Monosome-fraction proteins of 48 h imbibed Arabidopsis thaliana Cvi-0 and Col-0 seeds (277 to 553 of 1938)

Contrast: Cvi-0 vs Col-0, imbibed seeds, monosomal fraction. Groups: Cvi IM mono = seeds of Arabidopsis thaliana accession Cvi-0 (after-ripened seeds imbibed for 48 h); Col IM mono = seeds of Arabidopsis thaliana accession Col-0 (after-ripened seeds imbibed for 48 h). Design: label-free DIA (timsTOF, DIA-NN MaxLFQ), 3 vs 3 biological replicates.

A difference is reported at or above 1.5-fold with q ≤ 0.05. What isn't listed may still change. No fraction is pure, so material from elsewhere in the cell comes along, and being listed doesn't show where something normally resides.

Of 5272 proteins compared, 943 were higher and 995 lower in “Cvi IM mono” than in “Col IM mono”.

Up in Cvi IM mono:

| symbol | protein | fold | replicates agreeing | q |
| --- | --- | --- | --- | --- |
| RLK7 | Receptor-like protein kinase 7 | 5.6-fold | 3/3 | 0.001 |
| RBL2 | RHOMBOID-like protein 2 | 5.6-fold | 3/3 | 0.003 |
| DTX12 | Protein DETOXIFICATION 12 | 5.6-fold | 3/3 | 0.01 |
| VTC4 | Inositol-phosphate phosphatase | 5.6-fold | 3/3 | 0.0009 |
| GLX1 | Lactoylglutathione lyase GLX1 | 5.5-fold | 3/3 | 0.0009 |
| VPS2.1 | Vacuolar protein sorting-associated protein 2 homolog 1 | 5.5-fold | 3/3 | 0.005 |
| At3g16190 | Probable inactive nicotinamidase At3g16190 | 5.5-fold | 3/3 | 0.001 |
| At1g66250 | Glucan endo-1,3-beta-glucosidase 2 | 5.5-fold | 3/3 | 0.009 |
| NSP5 | Thiohydroximate-O-sulfate sulfur/sulfate-lyase (nitrile-forming) NSP5 | 5.4-fold | 3/3 | 0.002 |
| T22I11.11 | Secondary thiamine-phosphate synthase enzyme | 5.4-fold | 3/3 | 0.007 |
| ELC | Protein ELC | 5.4-fold | 3/3 | 0.006 |
| DEGP14 | Putative protease Do-like 14 | 5.4-fold | 3/3 | 0.002 |
| At1g07985 | Expressed protein | 5.4-fold | 3/3 | 0.002 |
| AKR4C9 | NADPH-dependent aldo-keto reductase, chloroplastic | 5.3-fold | 3/3 | 0.002 |
| ENODL2 | Early nodulin-like protein 2 | 5.3-fold | 3/3 | 0.0009 |
| LAF3 | Protein LONG AFTER FAR-RED 3 | 5.3-fold | 3/3 | 0.009 |
| At5g45310 | AT5g45310/K9E15_9 | 5.3-fold | 3/3 | 0.009 |
| At2g36670 | Eukaryotic aspartyl protease family protein | 5.3-fold | 3/3 | 0.01 |
| At5g19150 | ATP-dependent (S)-NAD(P)H-hydrate dehydratase | 5.3-fold | 3/3 | 0.007 |
| At2g43580 | Endochitinase At2g43580 | 5.3-fold | 3/3 | 0.0009 |
| UGT72D1 | UDP-glycosyltransferase 72D1 | 5.2-fold | 3/3 | 0.003 |
| At2g23820 | 5'-deoxynucleotidase | 5.2-fold | 3/3 | 0.006 |
| At3g21600 | Senescence/dehydration-associated protein-like protein | 5.2-fold | 3/3 | 0.003 |
| ATNPC1-2 | Patched family protein | 5.2-fold | 3/3 | 0.007 |
| At2g24420 | AT2G24420 protein | 5.2-fold | 3/3 | 0.0009 |
| NIT1 | Nitrilase 1 | 5.1-fold | 3/3 | 0.002 |
| F17A17.6 | thiohydroximate-O-sulfate sulfate/sulfur-lyase (nitrile-forming) | 5.1-fold | 3/3 | 0.006 |
| WPP2 | WPP domain-containing protein 2 | 5.1-fold | 3/3 | 0.003 |
| SSL5 | Protein STRICTOSIDINE SYNTHASE-LIKE 5 | 5.1-fold | 3/3 | 0.002 |
| OBAP1A | Oil body-associated protein 1A | 5.1-fold | 3/3 | 0.002 |
| CYP72A14 | Cytochrome P450 72A14 | 5-fold | 3/3 | 0.002 |
| At1g09500 | At1g09500/F14J9_16 | 5-fold | 3/3 | 0.001 |
| NUDT3 | Nudix hydrolase 3 | 5-fold | 3/3 | 0.001 |
| UVR8 | Ultraviolet-B receptor UVR8 | 5-fold | 3/3 | 0.001 |
| At2g29340 | Tropinone reductase homolog At2g29340 | 5-fold | 3/3 | 0.002 |
| SSL7 | Protein STRICTOSIDINE SYNTHASE-LIKE 7 | 5-fold | 3/3 | 0.006 |
| At3g02770 | Putative 4-hydroxy-4-methyl-2-oxoglutarate aldolase 1 | 4.9-fold | 3/3 | 0.003 |
| HBP1 | At1g17100 | 4.9-fold | 3/3 | 0.003 |
| MEE59 | AT4g37300/C7A10_60 | 4.9-fold | 3/3 | 0.002 |
| At3g15290 | 3-hydroxyacyl-CoA dehydrogenase family protein | 4.9-fold | 3/3 | 0.0008 |
| At1g34270 | Exostosin family protein | 4.9-fold | 3/3 | 0.02 |
| PPCS1 | Phosphopantothenate--cysteine ligase 1 | 4.9-fold | 3/3 | 0.004 |
| PIMT1 | Protein-L-isoaspartate O-methyltransferase 1 | 4.9-fold | 3/3 | 0.002 |
| EBM | Mannosylglycoprotein endo-beta-mannosidase | 4.9-fold | 3/3 | 0.002 |
| UGT90A1 | UDP-glycosyltransferase 90A1 | 4.8-fold | 3/3 | 0.002 |
| HIR4 | Hypersensitive-induced response protein 4 | 4.8-fold | 3/3 | 0.001 |
| At4g21020 | Late embryogenesis abundant protein (LEA) family protein | 4.8-fold | 3/3 | 0.002 |
| At1g78780 | Pathogenesis-related family protein | 4.8-fold | 3/3 | 0.003 |
| CYN | Cyanate hydratase | 4.8-fold | 3/3 | 0.002 |
| TPP2 | Tripeptidyl-peptidase 2 | 4.8-fold | 3/3 | 0.003 |
| HSP17.4A | 17.4 kDa class I heat shock protein | 4.7-fold | 3/3 | 0.007 |
| DTX1 | Protein DETOXIFICATION 1 | 4.7-fold | 2/2 | 0.01 |
| At1g66130 | NAD(P)-binding Rossmann-fold superfamily protein | 4.7-fold | 3/3 | 0.03 |
| PER13 | Peroxidase 13 | 4.7-fold | 3/3 | 0.003 |
| ECP63 | Late embryogenesis abundant protein ECP63 | 4.7-fold | 3/3 | 0.006 |
| PIP | Proline iminopeptidase | 4.7-fold | 3/3 | 0.003 |
| SDR1 | (+)-neomenthol dehydrogenase | 4.6-fold | 3/3 | 0.003 |
| OEP21A | Outer envelope pore protein 21A, chloroplastic | 4.6-fold | 3/3 | 0.02 |
| CXE8 | Probable carboxylesterase 8 | 4.6-fold | 3/3 | 0.002 |
| FAP3 | Fatty-acid-binding protein 3, chloroplastic | 4.6-fold | 3/3 | 0.002 |
| CAT3 | Catalase-3 | 4.6-fold | 3/3 | 0.007 |
| At1g26690 | Transmembrane emp24 domain-containing protein p24delta9 | 4.6-fold | 3/3 | 0.01 |
| At5g40420 | Oleosin 21.2 kDa | 4.6-fold | 3/3 | 0.004 |
| S-ACP-DES1 | Stearoyl-[acyl-carrier-protein] 9-desaturase 1, chloroplastic | 4.6-fold | 3/3 | 0.002 |
| At5g44360 | Berberine bridge enzyme-like 23 | 4.6-fold | 3/3 | 0.002 |
| AAO1 | Indole-3-acetaldehyde oxidase | 4.6-fold | 3/3 | 0.001 |
| EDA2 | Probable serine protease EDA2 | 4.6-fold | 3/3 | 0.005 |
| At5g20655 | Vacuolar membrane protease | 4.6-fold | 3/3 | 0.003 |
| CLPB1 | Chaperone protein ClpB1 | 4.5-fold | 3/3 | 0.005 |
| TGG1 | Myrosinase 1 | 4.5-fold | 3/3 | 0.001 |
| At3g03610 | ELMO/CED-12 family protein | 4.5-fold | 3/3 | 0.004 |
| AER | NADPH-dependent oxidoreductase 2-alkenal reductase | 4.5-fold | 3/3 | 0.001 |
| FAO1 | Long-chain-alcohol oxidase FAO1 | 4.5-fold | 3/3 | 0.003 |
| NHX6 | Sodium/hydrogen exchanger 6 | 4.5-fold | 3/3 | 0.005 |
| At2g22230 | 3-hydroxyacyl-[acyl-carrier-protein] dehydratase | 4.5-fold | 3/3 | 0.009 |
| At1g04560 | AWPM-19-like family protein | 4.5-fold | 3/3 | 0.002 |
| AQI | N-acyl-aliphatic-L-amino acid amidohydrolase | 4.5-fold | 3/3 | 0.003 |
| TOM2AH2 | Tetraspanin-18 | 4.5-fold | 3/3 | 0.004 |
| At4g36210 | Transmembrane/coiled-coil protein (DUF726) | 4.4-fold | 3/3 | 0.003 |
| C7A10.830 | Alpha/beta-Hydrolases superfamily protein | 4.4-fold | 3/3 | 0.007 |
| GULLO5 | L-gulonolactone oxidase 5 | 4.4-fold | 3/3 | 0.003 |
| At1g75280 | Isoflavone reductase homolog P3 | 4.4-fold | 3/3 | 0.002 |
| OEP61 | Outer envelope protein 61 | 4.4-fold | 3/3 | 0.002 |
| BGLU19 | Beta-glucosidase 19 | 4.4-fold | 3/3 | 0.002 |
| MSJ1.9 | 2-nitropropane dioxygenase-like protein | 4.3-fold | 3/3 | 0.003 |
| At1g07040 | 2-oxoadipate dioxygenase/decarboxylase, chloroplastic | 4.3-fold | 3/3 | 0.008 |
| F26K9_160 | AT3g62730/F26K9_160 | 4.3-fold | 3/3 | 0.002 |
| PAS2 | Very-long-chain (3R)-3-hydroxyacyl-CoA dehydratase PASTICCINO 2 | 4.3-fold | 3/3 | 0.0009 |
| F16G20.170:F16G20.180 | PLAC8 family protein | 4.3-fold | 3/3 | 0.007 |
| ELF5A-3 | Eukaryotic translation initiation factor 5A-3 | 4.3-fold | 3/3 | 0.002 |
| HSP70-4 | Heat shock 70 kDa protein 4 | 4.3-fold | 3/3 | 0.003 |
| NIP1-2 | Aquaporin NIP1-2 | 4.3-fold | 3/3 | 0.006 |
| At5g56590 | Glucan endo-1,3-beta-glucosidase 13 | 4.3-fold | 3/3 | 0.03 |
| PME51 | Probable pectinesterase/pectinesterase inhibitor 51 | 4.3-fold | 3/3 | 0.002 |
| At3g15260 | Probable protein phosphatase 2C 39 | 4.3-fold | 3/3 | 0.003 |
| At2g25890 | Oleosin | 4.3-fold | 3/3 | 0.008 |
| bVPE | Vacuolar-processing enzyme beta-isozyme | 4.3-fold | 3/3 | 0.008 |
| SDR3c | Short-chain dehydrogenase reductase 3c | 4.3-fold | 3/3 | 0.005 |
| At1g60710 | Probable aldo-keto reductase 4 | 4.3-fold | 3/3 | 0.003 |
| PATL3 | Patellin-3 | 4.2-fold | 3/3 | 0.02 |
| AAE7 | Acetate/butyrate--CoA ligase AAE7, peroxisomal | 4.2-fold | 3/3 | 0.003 |
| At1g06840 | Probable LRR receptor-like serine/threonine-protein kinase At1g06840 | 4.2-fold | 2/2 | 0.02 |
| At3g01570 | Oleosin 5 | 4.2-fold | 3/3 | 0.001 |
| FDH1 | Formate dehydrogenase, chloroplastic/mitochondrial | 4.2-fold | 3/3 | 0.002 |
| PBB1/PBB2 | Proteasome subunit beta type-7-A | 4.2-fold | 3/3 | 0.02 |
| VEP1 | 3-oxo-Delta(4,5)-steroid 5-beta-reductase | 4.2-fold | 3/3 | 0.01 |
| At4g36190 | At4g36190 | 4.2-fold | 3/3 | 0.002 |
| At1g24360 | 3-oxoacyl-[acyl-carrier-protein] reductase, chloroplastic | 4.2-fold | 3/3 | 0.002 |
| DMR6 | Protein DOWNY MILDEW RESISTANCE 6 | 4.2-fold | 3/3 | 0.007 |
| MBD11 | Methyl-CpG-binding domain-containing protein 11 | 4.2-fold | 3/3 | 0.002 |
| HEXO1 | Beta-hexosaminidase 1 | 4.2-fold | 3/3 | 0.003 |
| FXG1 | Alpha-L-fucosidase 3 | 4.2-fold | 3/3 | 0.004 |
| At3g19340 | Aminopeptidase (DUF3754) | 4.2-fold | 3/3 | 0.02 |
| ABA2 | Xanthoxin dehydrogenase | 4.1-fold | 3/3 | 0.01 |
| At4g36195 | Prolyl carboxypeptidase like protein | 4.1-fold | 3/3 | 0.002 |
| CRB | 12S seed storage protein CRB | 4.1-fold | 3/3 | 0.003 |
| JAL36 | Jacalin-related lectin 36 | 4.1-fold | 3/3 | 0.003 |
| PAP85 | Vicilin-like seed storage protein At3g22640 | 4.1-fold | 3/3 | 0.002 |
| TGG2 | Myrosinase 2 | 4.1-fold | 3/3 | 0.03 |
| HSP70-8 | Heat shock 70 kDa protein 8 | 4.1-fold | 3/3 | 0.001 |
| GAPC2 | Glyceraldehyde-3-phosphate dehydrogenase GAPC2, cytosolic | 4.1-fold | 3/3 | 0.002 |
| SSL3 | Protein STRICTOSIDINE SYNTHASE-LIKE 3 | 4.1-fold | 3/3 | 0.004 |
| SCS | Calcium-binding EF-hand family protein | 4.1-fold | 3/3 | 0.008 |
| MES8 | Methylesterase 8 | 4-fold | 3/3 | 0.004 |
| SYT4 | Synaptotagmin-4 | 4-fold | 3/3 | 0.02 |
| At1g64890 | Probable folate-biopterin transporter 7 | 4-fold | 3/3 | 0.02 |
| GPC1 | Glycerophosphocholine acyltransferase 1 | 4-fold | 3/3 | 0.005 |
| At5g61510 | Probable quinone oxidoreductase | 4-fold | 3/3 | 0.003 |
| ATTI2 | Defensin-like protein 193 | 4-fold | 3/3 | 0.005 |
| CPA | N-carbamoylputrescine amidase | 4-fold | 3/3 | 0.003 |
| At3g47300 | SelT-like protein | 4-fold | 3/3 | 0.007 |
| At1g08110 | Lactoylglutathione lyase | 4-fold | 3/3 | 0.002 |
| XTH11 | Probable xyloglucan endotransglucosylase/hydrolase protein 11 | 4-fold | 3/3 | 0.007 |
| UGT91B1 | UDP-glycosyltransferase 91B1 | 4-fold | 3/3 | 0.004 |
| LGALDH | L-galactose dehydrogenase | 4-fold | 3/3 | 0.004 |
| At5g45160 | Protein ROOT HAIR DEFECTIVE 3 homolog 2 | 4-fold | 3/3 | 0.005 |
| NAT3 | Nucleobase-ascorbate transporter 3 | 4-fold | 3/3 | 0.004 |
| PDIL5-3 | Protein disulfide-isomerase 5-3 | 4-fold | 3/3 | 0.006 |
| At4g37560 | Acetamidase/Formamidase family protein | 4-fold | 3/3 | 0.04 |

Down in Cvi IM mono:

| gene | name | fold | replicates agreeing | q |
| --- | --- | --- | --- | --- |
| RPS2D | Small ribosomal subunit protein uS5w | 8.9-fold | 3/3 | 0.002 |
| rpoA | DNA-directed RNA polymerase subunit alpha | 8.9-fold | 3/3 | 0.002 |
| rpoB | DNA-directed RNA polymerase subunit beta | 8.8-fold | 3/3 | 0.009 |
| XI-F | Myosin-12 | 8.7-fold | 2/2 | 0.01 |
| SVR3 | Putative elongation factor TypA-like SVR3, chloroplastic | 8.7-fold | 2/2 | 0.001 |
| At1g43560 | Thioredoxin Y2, chloroplastic | 8.7-fold | 2/2 | 0.001 |
| HTH | Protein HOTHEAD | 8.6-fold | 2/2 | 0.007 |
| RPS6A/RPS6B | Small ribosomal subunit protein eS6z | 8.6-fold | 3/3 | 0.001 |
| NPSN11 | Novel plant SNARE 11 | 8.6-fold | 2/2 | 0.003 |
| FLN1 | Fructokinase-like 1, chloroplastic | 8.5-fold | 3/3 | 0.0007 |
| RHM1 | Trifunctional UDP-glucose 4,6-dehydratase/UDP-4-keto-6-deoxy-D-glucose 3,5-epimerase/UDP-4-keto-L-rhamnose-reductase RHM1 | 8.5-fold | 3/3 | 0.0007 |
| DHS1 | Phospho-2-dehydro-3-deoxyheptonate aldolase 1, chloroplastic | 8.5-fold | 3/3 | 0.0007 |
| GASA14 | Gibberellin-regulated protein 14 | 8.5-fold | 2/2 | 0.04 |
| At5g45670 | GDSL esterase/lipase At5g45670 | 8.3-fold | 2/2 | 0.002 |
| At5g59870 | Probable histone H2A.7 | 8.3-fold | 3/3 | 0.01 |
| CYP97C1 | Carotene epsilon-monooxygenase, chloroplastic | 8.3-fold | 2/2 | 0.01 |
| At2g40430 | Ribosome biogenesis protein NOP53 | 8.2-fold | 2/2 | 0.002 |
| TUBB2/TUBB3 | Tubulin beta-2 chain | 8.2-fold | 3/3 | 0.002 |
| FAR1 | Fatty acyl-CoA reductase 1 | 8.1-fold | 2/2 | 0.0008 |
| At1g78820/At1g78830 | EP1-like glycoprotein 1 | 8.1-fold | 3/3 | 0.005 |
| PSB27-1 | Photosystem II repair protein PSB27-H1, chloroplastic | 8.1-fold | 2/2 | 0.005 |
| FDH | 3-ketoacyl-CoA synthase 10 | 8.1-fold | 3/3 | 0.0007 |
| At1g19525 | Pentatricopeptide repeat-containing protein At1g19525 | 8.1-fold | 2/2 | 0.01 |
| FLN2 | Fructokinase-like 2, chloroplastic | 8-fold | 2/2 | 0.004 |
| At2g20060 | Large ribosomal subunit protein uL4m | 8-fold | 3/3 | 0.01 |
| At1g70730 | Probable phosphoglucomutase, cytoplasmic 2 | 8-fold | 3/3 | 0.001 |
| rpoC2 | DNA-directed RNA polymerase subunit beta'' | 7.9-fold | 3/3 | 0.001 |
| RPL31 | Large ribosomal subunit protein bL31c | 7.9-fold | 3/3 | 0.005 |
| PAE11 | Pectin acetylesterase 11 | 7.8-fold | 3/3 | 0.001 |
| At1g30630 | Coatomer subunit epsilon-1 | 7.8-fold | 3/3 | 0.002 |
| EMB2247 | Valine--tRNA ligase, chloroplastic/mitochondrial 2 | 7.7-fold | 2/2 | 0.0008 |
| RPS2A/RPS2B | Small ribosomal subunit protein uS5z | 7.7-fold | 3/3 | 0.02 |
| At1g48610 | Putative DNA-binding protein At1g48610 | 7.7-fold | 3/3 | 0.0008 |
| ENODL19 | Early nodulin-like protein 19 | 7.7-fold | 3/3 | 0.003 |
| RPL27AC/RPL27AB | Large ribosomal subunit protein uL15x | 7.7-fold | 3/3 | 0.02 |
| RBP47A | Polyadenylate-binding protein RBP47A | 7.7-fold | 2/2 | 0.007 |
| RPS17 | Small ribosomal subunit protein uS17c | 7.7-fold | 3/3 | 0.003 |
| rpl22 | Large ribosomal subunit protein uL22c | 7.7-fold | 3/3 | 0.03 |
| PBP1 | PYK10-binding protein 1 | 7.6-fold | 3/3 | 0.006 |
| MAB16.20 | Alpha/beta-Hydrolases superfamily protein | 7.6-fold | 2/2 | 0.01 |
| BFRUCT4 | Acid beta-fructofuranosidase 4, vacuolar | 7.6-fold | 3/3 | 0.002 |
| GLO2 | Glycolate oxidase 2 | 7.5-fold | 3/3 | 0.002 |
| At4g33940 | ARM repeat superfamily protein | 7.5-fold | 3/3 | 0.004 |
| YCF54 | Protein YCF54, chloroplastic | 7.5-fold | 3/3 | 0.02 |
| REIL1 | Cytoplasmic 60S subunit biogenesis factor REI1 homolog 1 | 7.5-fold | 3/3 | 0.0008 |
| At4g39880 | Large ribosomal subunit protein uL23m | 7.4-fold | 2/2 | 0.002 |
| RPL11 | Large ribosomal subunit protein uL11c | 7.4-fold | 3/3 | 0.002 |
| RPL8C | Large ribosomal subunit protein uL2x | 7.4-fold | 3/3 | 0.03 |
| At5g20600 | AT5g20600/F7C8_190 | 7.4-fold | 3/3 | 0.009 |
| PME18 | Pectinesterase/pectinesterase inhibitor 18 | 7.4-fold | 3/3 | 0.004 |
| dVPE | Vacuolar-processing enzyme delta-isozyme | 7.2-fold | 2/2 | 0.002 |
| TOM9-2 | Mitochondrial import receptor subunit TOM9-2 | 7.2-fold | 2/2 | 0.003 |
| RPS6B | Small ribosomal subunit protein eS6y | 7.2-fold | 3/3 | 0.002 |
| CHR17/CHR11 | ISWI chromatin-remodeling complex ATPase CHR17 | 7.2-fold | 2/2 | 0.002 |
| RFS6 | Probable galactinol--sucrose galactosyltransferase 6 | 7.1-fold | 2/2 | 0.01 |
| At5g20400 | 2-oxoglutarate (2OG) and Fe(II)-dependent oxygenase superfamily protein | 7.1-fold | 2/2 | 0.03 |
| RH51 | DEAD-box ATP-dependent RNA helicase 51 | 7.1-fold | 3/3 | 0.001 |
| CURT1B | Protein CURVATURE THYLAKOID 1B, chloroplastic | 7.1-fold | 3/3 | 0.001 |
| TRL | polynucleotide adenylyltransferase | 7-fold | 2/2 | 0.01 |
| SBT1.3 | Subtilisin-like protease SBT1.3 | 7-fold | 3/3 | 0.005 |
| SWIB2 | Expressed protein | 7-fold | 3/3 | 0.02 |
| SWC4 | SWR1-complex protein 4 | 7-fold | 2/2 | 0.05 |
| At1g07660 | Histone H4 | 7-fold | 3/3 | 0.0009 |
| TUBA6 | Tubulin alpha-6 chain | 7-fold | 3/3 | 0.002 |
| At3g28460 | Methyltransferase | 6.9-fold | 2/2 | 0.004 |
| PSRP2 | Small ribosomal subunit protein cS22 | 6.9-fold | 3/3 | 0.001 |
| RCA | Ribulose bisphosphate carboxylase/oxygenase activase, chloroplastic | 6.9-fold | 3/3 | 0.002 |
| NAI2 | TSA1-like protein | 6.9-fold | 3/3 | 0.02 |
| AP3BA | AP3-complex subunit beta-A | 6.9-fold | 3/3 | 0.005 |
| At3g15590 | Pentatricopeptide repeat-containing protein At3g15590, mitochondrial | 6.9-fold | 3/3 | 0.002 |
| AGD4 | ADP-ribosylation factor GTPase-activating protein AGD4 | 6.9-fold | 2/2 | 0.04 |
| UPL2 | E3 ubiquitin-protein ligase UPL2 | 6.8-fold | 3/3 | 0.0008 |
| At1g64650 | Molybdate-anion transporter | 6.8-fold | 3/3 | 0.001 |
| CML14/CML13 | Probable calcium-binding protein CML14 | 6.8-fold | 3/3 | 0.005 |
| CML13 | Probable calcium-binding protein CML13 | 6.8-fold | 3/3 | 0.004 |
| THA8 | Protein THYLAKOID ASSEMBLY 8, chloroplastic | 6.8-fold | 2/2 | 0.004 |
| RPL2-N | Large ribosomal subunit protein uL2mz, N-terminal part | 6.8-fold | 2/2 | 0.001 |
| LIP2 | Triacylglycerol lipase 2 | 6.8-fold | 3/3 | 0.0008 |
| UXS2 | UDP-glucuronic acid decarboxylase 2 | 6.8-fold | 3/3 | 0.002 |
| GLL23 | Inactive GDSL esterase/lipase-like protein 23 | 6.7-fold | 3/3 | 0.002 |
| SCPL26 | Serine carboxypeptidase-like 26 | 6.7-fold | 3/3 | 0.001 |
| METK3 | S-adenosylmethionine synthase 3 | 6.7-fold | 3/3 | 0.003 |
| DJA6 | Chaperone protein dnaJ A6, chloroplastic | 6.7-fold | 3/3 | 0.006 |
| XI-2 | Myosin-6 | 6.7-fold | 3/3 | 0.005 |
| RPS16A | Small ribosomal subunit protein uS9z | 6.7-fold | 3/3 | 0.003 |
| RPL12C | Large ribosomal subunit protein bL12cx | 6.7-fold | 3/3 | 0.002 |
| NSP1 | Thiohydroximate-O-sulfate sulfur/sulfate-lyase (nitrile-forming) NSP1 | 6.7-fold | 2/2 | 0.02 |
| ARO2 | Armadillo repeat only 2 | 6.6-fold | 3/3 | 0.008 |
| At4g28355 | Large ribosomal subunit protein uL22c | 6.6-fold | 2/2 | 0.002 |
| UGD3 | UDP-glucose 6-dehydrogenase 3 | 6.6-fold | 3/3 | 0.002 |
| RPS9C/RPS9B | Small ribosomal subunit protein uS4y | 6.6-fold | 3/3 | 0.001 |
| EXPA2 | Expansin-A2 | 6.6-fold | 3/3 | 0.008 |
| KLCR1 | Protein KINESIN LIGHT CHAIN-RELATED 1 | 6.5-fold | 3/3 | 0.002 |
| APX1 | L-ascorbate peroxidase 1, cytosolic | 6.5-fold | 3/3 | 0.008 |
| At5g28460 | Pentatricopeptide repeat-containing protein At5g28460 | 6.5-fold | 2/2 | 0.005 |
| At1g60770 | Large ribosomal subunit protein mL101 (rPPR4) | 6.5-fold | 3/3 | 0.008 |
| FPG1 | Formamidopyrimidine-DNA glycosylase | 6.5-fold | 2/2 | 0.04 |
| PSBQ1 | Oxygen-evolving enhancer protein 3-1, chloroplastic | 6.5-fold | 3/3 | 0.004 |
| At3g63540 | Thylakoid lumenal 19 kDa protein, chloroplastic | 6.5-fold | 3/3 | 0.003 |
| CHLI1 | Magnesium-chelatase subunit ChlI-1, chloroplastic | 6.4-fold | 2/2 | 0.006 |
| MAGL8 | Alpha/beta-Hydrolases superfamily protein | 6.4-fold | 3/3 | 0.003 |
| RPL13 | Large ribosomal subunit protein uL13c | 6.4-fold | 3/3 | 0.01 |
| RPL13D | Large ribosomal subunit protein eL13x | 6.4-fold | 3/3 | 0.03 |
| At5g27820 | At5g27820 | 6.3-fold | 2/2 | 0.009 |
| PUMPKIN | UMP kinase | 6.3-fold | 3/3 | 0.01 |
| rpl16 | Large ribosomal subunit protein uL16c | 6.3-fold | 3/3 | 0.02 |
| T16K5.150 | AT3g49800/T16K5_150 | 6.3-fold | 3/3 | 0.008 |
| APL2 | Glucose-1-phosphate adenylyltransferase large subunit 2, chloroplastic | 6.2-fold | 3/3 | 0.001 |
| PTAC10 | Protein PLASTID TRANSCRIPTIONALLY ACTIVE 10 | 6.2-fold | 3/3 | 0.002 |
| GAUT9 | Probable galacturonosyltransferase 9 | 6.2-fold | 3/3 | 0.001 |
| RWA2 | Protein REDUCED WALL ACETYLATION 2 | 6.2-fold | 2/2 | 0.02 |
| At2g28310 | Trimethylguanosine synthase (DUF707) | 6.2-fold | 2/2 | 0.007 |
| SMD3B | Small nuclear ribonucleoprotein SmD3b | 6.1-fold | 2/2 | 0.01 |
| DEK1 | DEK domain-containing chromatin-associated protein 1 | 6.1-fold | 3/3 | 0.001 |
| F24I3.80 | At3g57000 | 6.1-fold | 3/3 | 0.003 |
| REIL2 | Cytoplasmic 60S subunit biogenesis factor REI1 homolog 2 | 6.1-fold | 2/2 | 0.004 |
| RPS27D | Small ribosomal subunit protein eS27w | 6.1-fold | 3/3 | 0.002 |
| At3g23620 | Ribosome production factor 2 homolog | 6.1-fold | 3/3 | 0.01 |
| MSJ1.26 | DNA polymerase V family | 6.1-fold | 3/3 | 0.002 |
| At1g15730 | At1g15730/F7H2_7 | 6.1-fold | 3/3 | 0.03 |
| RPL6 | Large ribosomal subunit protein uL6c | 6.1-fold | 3/3 | 0.009 |
| MUB3.19 | Ribosomal protein L18e/L15 superfamily protein | 6.1-fold | 2/2 | 0.007 |
| RPS17A/RPS17D/RPS17B | Small ribosomal subunit protein eS17z | 6.1-fold | 3/3 | 0.002 |
| At1g75680 | Endoglucanase 10 | 6-fold | 2/2 | 0.002 |
| MUD21.12 | Ribosomal protein L25/Gln-tRNA synthetase, anti-codon-binding domain-containing protein | 6-fold | 3/3 | 0.005 |
| At1g52370 | Large ribosomal subunit protein uL22c | 6-fold | 3/3 | 0.005 |
| RPL29 | Large ribosomal subunit protein uL29c | 6-fold | 3/3 | 0.01 |
| RPL1 | Large ribosomal subunit protein uL1c | 6-fold | 3/3 | 0.003 |
| RPL35A | Large ribosomal subunit protein uL29z | 5.9-fold | 3/3 | 0.04 |
| PAE10/PAE12 | Pectin acetylesterase 10 | 5.9-fold | 3/3 | 0.02 |
| DECOY | Large ribosomal subunit protein mL46 | 5.9-fold | 3/3 | 0.0008 |
| RPL6C/RPL6B/RPL6A | Large ribosomal subunit protein eL6x | 5.9-fold | 3/3 | 0.05 |
| At5g23535 | 50S ribosomal protein L24 | 5.9-fold | 3/3 | 0.0008 |
| IGMT5 | Indole glucosinolate O-methyltransferase 5 | 5.9-fold | 3/3 | 0.02 |
| At4g18030 | Probable methyltransferase PMT14 | 5.9-fold | 3/3 | 0.002 |
| At3g45310 | Thiol protease aleurain-like | 5.9-fold | 3/3 | 0.0008 |
| At3g62530 | ARM repeat superfamily protein | 5.8-fold | 3/3 | 0.01 |
| ALS | Acetolactate synthase, chloroplastic | 5.8-fold | 3/3 | 0.0006 |